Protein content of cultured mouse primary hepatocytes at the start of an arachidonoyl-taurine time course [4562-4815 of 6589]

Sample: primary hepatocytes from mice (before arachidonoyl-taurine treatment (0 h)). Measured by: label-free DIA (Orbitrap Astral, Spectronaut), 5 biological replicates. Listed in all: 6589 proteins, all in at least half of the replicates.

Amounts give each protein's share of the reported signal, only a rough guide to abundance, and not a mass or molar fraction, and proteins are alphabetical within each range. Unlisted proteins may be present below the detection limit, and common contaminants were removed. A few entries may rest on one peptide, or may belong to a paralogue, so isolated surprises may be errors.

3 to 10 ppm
2200002D01Rik
A2m
Abcc4
Abcf3
Abhd14a
Adap2
Adgrl2
Adh4
Afmid
Alg14
Alkbh7
Als2
Apip
Arhgap42
Arsg
Atp2b4
Atxn1
B4gat1
Bmal1
Brd1
Brd2
C1ra
Camk2g
Camlg
Casp6
Ccpg1
Cd163
Cd44
Cdadc1
Cdk13
Cdk5
Cetn2
Cgrrf1
Chd1
Chka
Chmp1a
Chpf2
Clasp1
Clasrp
Clcn2
Clec4g
Clip1
Clk1
Clns1a
Cmtm6
Cnih4
Cnot2
Cog3
Commd3
Commd8
Cops7a
Cul4b
Cxcl10
Cyp2ab1
Dcaf11
Dcaf7
Ddo
Ddx20
Ddx51
Dennd10
Dhx16
Diaph2
Dmap1
Dnajc28
Dr1
Eif4e3
Eml4
Ercc2
Ercc3
Ern1
Etv6
Exoc6b
Exoc7
Fastkd5
Fbln1
Fbxl20
Folr2
Gabarap
Gapvd1
Ggh
Gng10
Gng7
Gnl2
Gnl3l
Gnptg
Golm1
Gpatch4
Gpr155
Gpr89
Gramd1c
Gripap1
Gtf2b
Gtf2h3
Gtf3c5
Gtpbp3
Gxylt1
Hcar2
Hook1
Huwe1
Immp1l
Inpp5e
Inpp5k
Ints11
Iqsec1
Irx4
Itga6
Jmjd8
Khdc4
Kif21a
Lims1
Lrba
Lum
Luzp1
Ly6g2
Lzic
Map2k2
Marveld2
Mdp1
Mettl17
Mettl9
Mfge8
Mgme1
Mllt1
Mpnd
Mrfap1
Mterf2
Mterf3
Mtfmt
Mup21
Naalad2
Nat2
Nbn
Nck1
Ncor1
Nfkbib
Nip7
Nkiras2
Nle1
Nol12
Nol7
Npl
Nudcd2
Nup42
Orai1
Otub1
Otud4
Pdcd4
Pfas
Pfkl
Phlda1
Phpt1
Phrf1
Pitpna
Plp2
Pno1
Pnpla2
Pole3
Polg
Pomp
Ppp1r2
Ppp2r1b
Prkaa2
Prkra
Ptpn21
Ptpn6
Pts
Q3U595 Synaptic plasticity regulator PANTS
Rab23
Rab3gap1
Rabgef1
Ramac
Raph1
Rbbp5
Rbm5
Reps2
Rfc2
Rfc3
Rnf128
Rnf20
Rpe
Rtp3
Scap
Sec11c
Sec22a
Septin6
Septin8
Serpina7
Sh3glb1
Shroom3
Slc12a9
Slc17a2
Slc1a2
Slc1a4
Slc39a11
Smad2
Smap2
Smc5
Smco4
Smdt1
Smpd1
Snap47
Snf8
Snip1
Spg21
Steep1
Stk11
Stk3
Strn4
Sult1c2
Tacc1
Taf6
Tat
Tbl1x
Tbrg1
Tm2d2
Tm2d3
Tmbim1
Tmem165
Tmem186
Tmem222
Tmem63a
Tmem68
Tmtc3
Tpcn1
Tpst2
Trappc5
Trip4
Tsn
Ttc1
Ttc17
Tubb6
Tut1
Tvp23b
Ube2a
Ubfd1
Uhrf2
Uimc1
Unc45a
Uqcc1
Uqcc5
Usp15
Vps13d
Vps18
Wdr89
Wwox
Ythdf2
Zbtb7b
Zc3h15
Zc3h7a
Zdhhc20
Zfp36l1
Zfyve16
Znf800
Zwint